At2g03420 (Uncharacterized protein At2g03420), Arabidopsis thaliana [AT2G03420]

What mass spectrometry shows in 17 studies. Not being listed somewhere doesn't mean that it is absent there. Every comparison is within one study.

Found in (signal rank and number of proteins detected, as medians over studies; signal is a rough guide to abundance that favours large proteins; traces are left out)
  leaf  no. 1100 of 2800 (4 studies, 610 to 1400)
  seedling  no. 2600 of 5400 (7 studies, 2000 to 4200)
  whole plant  no. 2500 of 4800 (2 studies, 1900 to 3000)

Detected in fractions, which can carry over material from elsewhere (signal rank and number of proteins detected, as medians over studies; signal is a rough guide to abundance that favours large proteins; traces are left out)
  shoot, thylakoids  no. 190 of 2600 (1 study)
  leaf, thylakoid membranes  no. 300 of 1600 (2 studies, 290 to 320)

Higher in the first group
  8 h high light vs normal light [leaves of 5-week-old Arabidopsis thaliana Col-0 plants]: quantified only in WT 8 h HL (n=4)
  24 h white light vs 0 h (etiolated) [whole seedlings of Arabidopsis thaliana Col-0 grown 3 days in the dark]: 3.1-fold (n=3)
  72 h white light vs 0 h (etiolated) [whole seedlings of Arabidopsis thaliana Col-0 grown 3 days in the dark]: 5.2-fold (n=3)
  96 h white light vs 0 h (etiolated) [whole seedlings of Arabidopsis thaliana Col-0 grown 3 days in the dark]: 5.4-fold (n=3)

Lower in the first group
  ciaf1-1 mutant vs wild type Col-0 [leaves of mature rosette of Arabidopsis thaliana]: 1.3-fold (n=2)
  gun1-101 clpc1 double mutant (20 days) vs wild type (11 days) [seedlings of Arabidopsis thaliana Col-0]: 1.9-fold (n=3)
  nitrogen starvation vs control with nitrogen [Arabidopsis thaliana Col-0 plants]: 4.7-fold (n=4)
  nitrogen starvation vs control with nitrogen, in atg5 knockout [Arabidopsis thaliana plants]: 10-fold (n=4)
  nitrogen starvation vs control with nitrogen, in atg7 knockout [Arabidopsis thaliana plants]: 13-fold (n=4)
  nitrogen starvation vs control with nitrogen, in atg8 nine-gene mutant [Arabidopsis thaliana plants]: 13-fold (n=4)